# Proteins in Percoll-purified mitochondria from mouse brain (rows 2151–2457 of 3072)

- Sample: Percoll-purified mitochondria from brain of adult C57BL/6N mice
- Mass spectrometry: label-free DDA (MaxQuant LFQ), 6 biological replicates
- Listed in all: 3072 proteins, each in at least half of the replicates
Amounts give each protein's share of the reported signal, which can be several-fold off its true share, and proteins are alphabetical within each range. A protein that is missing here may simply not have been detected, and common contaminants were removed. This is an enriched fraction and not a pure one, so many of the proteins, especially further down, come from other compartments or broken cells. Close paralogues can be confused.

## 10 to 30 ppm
symbol,protein
2900026A02Rik,RIKEN cDNA 2900026A02 gene
Aamdc,Mth938 domain-containing protein
Abce1,ATP-binding cassette sub-family E member 1
Abhd6,Monoacylglycerol lipase ABHD6
Abraxas2,BRISC complex subunit Abraxas 2
Acaca,Acetyl-CoA carboxylase 1
Acad12,"Acyl-Coenzyme A dehydrogenase family, member 12"
Acsl3,Fatty acid CoA ligase Acsl3
Actr10,Actin-related protein 10
Adam11,Disintegrin and metalloproteinase domain-containing protein 11
Adprs,ADP-ribosylhydrolase ARH3
Afg3l1,Mitochondrial inner membrane m-AAA protease component AFG3L1
Aif1,Allograft inflammatory factor 1
Aifm3,Apoptosis-inducing factor 3
Aimp1,Aminoacyl tRNA synthase complex-interacting multifunctional protein 1
Aip,AH receptor-interacting protein
Ak5,Adenylate kinase isoenzyme 5
Ampd3,AMP deaminase 3
Anxa11,Annexin A11
Ap3s2,AP-3 complex subunit sigma-2
Apeh,Acylamino-acid-releasing enzyme
Arfgef2,Brefeldin A-inhibited guanine nucleotide-exchange protein 2
Arhgap26,Rho GTPase-activating protein 26
Arhgef10,Rho guanine nucleotide exchange factor 10
Arhgef12,Rho guanine nucleotide exchange factor 12
Armc6,Armadillo repeat-containing protein 6
Armt1,Damage-control phosphatase ARMT1
Arpin,Arpin
Arrb1,Beta-arrestin-1
Asap2,"Arf-GAP with SH3 domain, ANK repeat and PH domain-containing protein 2"
Bax,Apoptosis regulator BAX
Bcr,Breakpoint cluster region protein
Begain,Brain-enriched guanylate kinase-associated protein
Bola2,BolA-like protein 2
Brsk1,Serine/threonine-protein kinase BRSK1
Btbd17,BTB/POZ domain-containing protein 17
Bzw1,eIF5-mimic protein 2
C2cd4c,C2 calcium-dependent domain-containing protein 4C
Ca4,Carbonic anhydrase 4
Camkk1,Calcium/calmodulin-dependent protein kinase kinase 1
Carhsp1,Calcium-regulated heat stable protein 1
Carmil2,"Capping protein, Arp2/3 and myosin-I linker protein 2"
Cbarp,Voltage-dependent calcium channel beta subunit-associated regulatory protein
Ccdc136,Coiled-coil domain-containing protein 136
Ccdc22,Coiled-coil domain-containing protein 22
Cd34,Hematopoietic progenitor cell antigen CD34
Cdh11,Cadherin-11
Cetn2,Centrin-2
Chmp1a,Charged multivesicular body protein 1a
Chmp2a,Charged multivesicular body protein 2a
Chmp6,Charged multivesicular body protein 6
Ciapin1,Anamorsin
Cisd2,CDGSH iron-sulfur domain-containing protein 2
Clic1,Chloride intracellular channel protein 1
Clic4,Chloride intracellular channel protein 4
Clptm1,Putative lipid scramblase CLPTM1
Clstn1,Calsyntenin-1
Clvs1,Clavesin-1
Cmtm4,CKLF-like MARVEL transmembrane domain-containing protein 4
Cnbp,CCHC-type zinc finger nucleic acid binding protein
Cnn3,Calponin-3
Comt,Catechol O-methyltransferase
Cops8,COP9 signalosome complex subunit 8
Coq4,"Ubiquinone biosynthesis protein COQ4 homolog, mitochondrial"
Cr1l,Complement component receptor 1-like protein
Creld1,Protein disulfide isomerase Creld1
Cryl1,Lambda-crystallin homolog
Ctsf,Cathepsin F
Cygb,Cytoglobin
Cyp2d22,Cytochrome P450
Cyth2,Cytohesin-2
Dagla,Diacylglycerol lipase-alpha
Dctn6,Dynactin subunit 6
Ddi2,Protein DDI1 homolog 2
Ddx1,ATP-dependent RNA helicase DDX1
Dgkz,Diacylglycerol kinase zeta
Dip2c,Disco interacting protein 2 homolog C
Dpp7,Dipeptidyl peptidase 2
Dst,Dystonin
Dut,Deoxyuridine 5'-triphosphate nucleotidohydrolase
Eif2s1,Eukaryotic translation initiation factor 2 subunit 1
Eif2s3x,"Eukaryotic translation initiation factor 2 subunit 3, X-linked"
Eif4a2,Eukaryotic initiation factor 4A-II
Elmo2,Engulfment and cell motility protein 2
Emc1,ER membrane protein complex subunit 1
Emc2,ER membrane protein complex subunit 2
Epm2aip1,EPM2A-interacting protein 1
Eri3,ERI1 exoribonuclease 3
Evl,Ena/VASP-like protein
Exd2,Exonuclease 3'-5' domain-containing protein 2
Exoc5,Exocyst complex component 5
Exoc7,Exocyst complex component 7
F3,Tissue factor
Faah,Fatty-acid amide hydrolase 1
Fam114a2,Protein FAM114A2
Fam171a2,Protein FAM171A2
Fam185a,Protein FAM185A
Farsa,Phenylalanine--tRNA ligase alpha subunit
Fbxl16,F-box/LRR-repeat protein 16
Fkbp3,Peptidyl-prolyl cis-trans isomerase FKBP3
Foxred1,FAD-dependent oxidoreductase domain-containing protein 1
Fundc2,FUN14 domain-containing protein 2
G3bp2,Ras GTPase-activating protein-binding protein 2
Gabarapl1,Gamma-aminobutyric acid receptor-associated protein-like 1
Gapvd1,GTPase-activating protein and VPS9 domain-containing protein 1
Gatc,"Glutamyl-tRNA(Gln) amidotransferase subunit C, mitochondrial"
Gatd1,Glutamine amidotransferase-like class 1 domain-containing protein 1
Gclc,Glutamate--cysteine ligase catalytic subunit
Gde1,Glycerophosphodiester phosphodiesterase 1
Gfra2,GDNF family receptor alpha-2
Gga3,ADP-ribosylation factor-binding protein GGA3
Gnai3,Guanine nucleotide-binding protein G(i) subunit alpha-3
Gng13,Guanine nucleotide-binding protein G(I)/G(S)/G(O) subunit gamma-13
GOLGA7B,Golgin subfamily A member 7B
Gsk3a,Glycogen synthase kinase-3 alpha
H2ac20/Hist2h2aa1,Histone H2A type 2-C
H2bc4/H2bc9/H2bc18/…,Histone H2B type 1-C/E/G
Hacd3,Very-long-chain (3R)-3-hydroxyacyl-CoA dehydratase 3
Hapln1,Hyaluronan and proteoglycan link protein 1
Hcn2,Potassium/sodium hyperpolarization-activated cyclic nucleotide-gated channel 2
Hddc2,5'-deoxynucleotidase HDDC2
Hdlbp,Vigilin
Hip1,Huntingtin-interacting protein 1
Hnmt,Histamine N-methyltransferase
Hsd17b11,Estradiol 17-beta-dehydrogenase 11
Iglon5,IgLON family member 5
Ildr2,Immunoglobulin-like domain-containing receptor 2
Impdh2,Inosine-5'-monophosphate dehydrogenase 2
Irgm1,Immunity-related GTPase family M protein 1
Itgav,Integrin alpha-V
Itm2c,Integral membrane protein 2C
Jam3,Junctional adhesion molecule C
Jup,Junction plakoglobin
Kcna1,Potassium voltage-gated channel subfamily A member 1
Kcnd2,A-type voltage-gated potassium channel KCND2
Kcnma1,Calcium-activated potassium channel subunit alpha-1
Kcnq2,Potassium voltage-gated channel subfamily KQT member 2
Kiaa1549,UPF0606 protein KIAA1549
Kif3b,Kinesin-like protein KIF3B
Kif5a,Kinesin heavy chain isoform 5A
Kpna3,Importin subunit alpha-4
Llgl1,Lethal(2) giant larvae protein homolog 1
Lman2,Vesicular integral-membrane protein VIP36
Lrrc8a,Volume-regulated anion channel subunit LRRC8A
Lrrfip2,Leucine-rich repeat flightless-interacting protein 2
Lynx1,Ly-6/neurotoxin-like protein 1
Lysmd2,LysM and putative peptidoglycan-binding domain-containing protein 2
Lztfl1,Leucine zipper transcription factor-like protein 1
Map1s,Microtubule-associated protein 1S
Map2k2,Dual specificity mitogen-activated protein kinase kinase 2
Map6d1,MAP6 domain-containing protein 1
Mark4,MAP/microtubule affinity-regulating kinase 4
Mat2b,Methionine adenosyltransferase 2 subunit beta
Mboat7,Membrane-bound acylglycerophosphatidylinositol O-acyltransferase MBOAT7
Mcts1/Mcts2,Malignant T-cell-amplified sequence 1
Mcur1,Mitochondrial calcium uniporter regulator 1
Mief1,Mitochondrial dynamics protein MID51
Mien1,Migration and invasion enhancer 1
Miga2,Mitoguardin 2
Mindy1,Ubiquitin carboxyl-terminal hydrolase MINDY-1
Mprip,Myosin phosphatase Rho-interacting protein
Mrpl14,Large ribosomal subunit protein uL14m
Mrpl18,Large ribosomal subunit protein uL18m
Mrpl21,Large ribosomal subunit protein bL21m
Mrps10,Small ribosomal subunit protein uS10m
Mrps12,Small ribosomal subunit protein uS12m
Mrps18a,Large ribosomal subunit protein mL66
Mt1,Metallothionein-1
Mtif3,"Translation initiation factor IF-3, mitochondrial"
Mtpap,"Poly(A) RNA polymerase, mitochondrial"
Mtrfr,Mitochondrial translation release factor in rescue
Mul1,Mitochondrial ubiquitin ligase activator of NFKB 1
Myh3,Myosin-3
Nae1,NEDD8-activating enzyme E1 regulatory subunit
Nars2,Asparaginyl-tRNA synthetase
Nck2,Cytoplasmic protein NCK2
Nisch,Nischarin
Nrxn2,Neurexin-2
Nudcd3,NudC domain-containing protein 3
Numb,Protein numb homolog
Ocrl,Inositol polyphosphate 5-phosphatase OCRL
Oga,Protein O-GlcNAcase
Pakap,PALM2-AKAP2 fusion protein
Pcdh7,Protocadherin 7
Pdcd10,Programmed cell death protein 10
Pdcd6,Programmed cell death protein 6
Pde10a,"cAMP and cAMP-inhibited cGMP 3',5'-cyclic phosphodiesterase 10A"
Pde12,"2',5'-phosphodiesterase 12"
Pepd,Xaa-Pro dipeptidase
Pfdn4,Prefoldin subunit 4
Pitpnb,Phosphatidylinositol transfer protein beta isoform
Plcb4,Phosphoinositide phospholipase C
Plcxd3,PI-PLC X domain-containing protein 3
Pls1,Plastin-1
Plxnb2,Plexin-B2
Pmm1,Phosphomannomutase 1
Pmm2,Phosphomannomutase 2
Polr2m,Polymerase (RNA) II (DNA directed) polypeptide M
Pon2,Serum paraoxonase/arylesterase 2
Ppm1k,Protein phosphatase Mn(2+)-dependent 1K
Ppp1r1a,Protein phosphatase 1 regulatory subunit 1A
Ppp2r5a,Serine/threonine-protein phosphatase 2A 56 kDa regulatory subunit alpha isoform
Ppp2r5c,Serine/threonine-protein phosphatase 2A 56 kDa regulatory subunit gamma isoform
Ppp6r3,Serine/threonine-protein phosphatase 6 regulatory subunit 3
Prepl,Prolyl endopeptidase-like
Prex1,"Phosphatidylinositol 3,4,5-trisphosphate-dependent Rac exchanger 1 protein"
Prkar1b,cAMP-dependent protein kinase type I-beta regulatory subunit
Prpsap1,Phosphoribosyl pyrophosphate synthase-associated protein 1
Prune1,Exopolyphosphatase PRUNE1
Prune2,Protein prune homolog 2
Psmd12,26S proteasome non-ATPase regulatory subunit 12
Psmd14,26S proteasome non-ATPase regulatory subunit 14
Psmd9,26S proteasome non-ATPase regulatory subunit 9
Ptgds,Prostaglandin-H2 D-isomerase
Ptk2,Focal adhesion kinase 1
Ptpra,Receptor-type tyrosine-protein phosphatase alpha
Pts,6-pyruvoyl tetrahydrobiopterin synthase
Q91V76,Ester hydrolase C11orf54 homolog
Rab2b,Ras-related protein Rab-2B
Rbm3,RNA-binding protein 3
Reep2,Receptor expression-enhancing protein 2
Reps1,RalBP1-associated Eps domain-containing protein 1
Rgs17,Regulator of G-protein signaling 17
Rgs20,Regulator of G-protein signaling 20
Rims2,Regulating synaptic membrane exocytosis protein 2
Rnf14,E3 ubiquitin-protein ligase RNF14
Rpl10/Rpl10l,Large ribosomal subunit protein uL16
Rpl14,Large ribosomal subunit protein eL14
Rpl22,Large ribosomal subunit protein eL22
Rpl27,Large ribosomal subunit protein eL27
Rpl34,Large ribosomal subunit protein eL34
Rpl5,Large ribosomal subunit protein uL18
Rpl9,Large ribosomal subunit protein uL6
Rps14,Small ribosomal subunit protein uS11
Rps21,Small ribosomal subunit protein eS21
Rps23,Small ribosomal subunit protein uS12
Rps28,Small ribosomal subunit protein eS28
Rps6ka1,Ribosomal protein S6 kinase alpha-1
Ruvbl1,RuvB-like 1
Ruvbl2,RuvB-like 2
Scg5,Neuroendocrine protein 7B2
Scyl2,SCY1-like protein 2
Sec24c,"SEC24 homolog C, COPII coat complex component"
Sec62,Translocation protein SEC62
Selenoo,"Protein adenylyltransferase SelO, mitochondrial"
Serac1,Protein SERAC1
Serpine2,Glia-derived nexin
Sgtb,Small glutamine-rich tetratricopeptide repeat-containing protein beta
Shisa4,Protein shisa-4
Shisa6,Protein shisa-6
Sirt3,NAD-dependent protein deacetylase sirtuin-3
Slc25a24,Mitochondrial adenyl nucleotide antiporter SLC25A24
Slc25a44,Solute carrier family 25 member 44
Slc30a1,Proton-coupled zinc antiporter SLC30A1
Slc44a1,Choline transporter-like protein 1
Slc6a9,Sodium- and chloride-dependent glycine transporter 1
Smim20,Small integral membrane protein 20
Smim26,"Gene model 561, (NCBI)"
Smim8,Small integral membrane protein 8
Snap29,Synaptosomal-associated protein 29
Snta1,Alpha-1-syntrophin
Snx30,Sorting nexin-30
Sort1,Sortilin
Srm,Spermidine synthase
Stim1,Stromal interaction molecule 1
Stk39,STE20/SPS1-related proline-alanine-rich protein kinase
Stt3a,Dolichyl-diphosphooligosaccharide--protein glycosyltransferase subunit STT3A
Stum,Protein stum homolog
Stxbp3,Syntaxin-binding protein 3
Sugct,Succinyl-CoA:glutarate CoA-transferase
Synrg,Synergin gamma
Syt3,Synaptotagmin-3
Tacc1,Transforming acidic coiled-coil-containing protein 1
Tenm4,Teneurin-4
Them6,Protein THEM6
Timm21,Mitochondrial import inner membrane translocase subunit Tim21
Tk2,"Thymidine kinase 2, mitochondrial"
Tmem9b,Transmembrane protein 9B
Tmx4,Thioredoxin-related transmembrane protein 4
Tomm34,Mitochondrial import receptor subunit TOM34
Tprg1l,Tumor protein p63-regulated gene 1-like protein
Tsnax,Translin-associated protein X
Tsr2,Pre-rRNA-processing protein TSR2 homolog
Ttll12,Tubulin--tyrosine ligase-like protein 12
Ttyh3,Protein tweety homolog 3
Txndc17,Thioredoxin domain-containing protein 17
Uba6,Ubiquitin-like modifier-activating enzyme 6
Ubfd1,Ubiquitin domain-containing protein UBFD1
Ubxn1,UBX domain-containing protein 1
Upf1,Regulator of nonsense transcripts 1
Uqcc3,Ubiquinol-cytochrome-c reductase complex assembly factor 3
Uqcc6,Ubiquinol-cytochrome c reductase complex assembly factor 6
Usp30,Ubiquitin carboxyl-terminal hydrolase 30
Usp7,Ubiquitin carboxyl-terminal hydrolase 7
Vps18,Vacuolar protein sorting-associated protein 18 homolog
Vps28,Vacuolar protein sorting-associated protein 28 homolog
Vps33b,Vacuolar protein sorting-associated protein 33B
Vps4a,Vacuolar protein sorting-associated protein 4A
Vps51,Vacuolar protein sorting-associated protein 51 homolog
Vps52,Vacuolar protein sorting-associated protein 52 homolog
Vti1a,Vesicle transport through interaction with t-SNAREs homolog 1A
Wasf2,Actin-binding protein WASF2
Wasl,Actin nucleation-promoting factor WASL
Wdfy3,WD repeat and FYVE domain-containing protein 3
Wipf3,WAS/WASL-interacting protein family member 3
Wnk1,Serine/threonine-protein kinase WNK1
Wnk2,Serine/threonine-protein kinase WNK2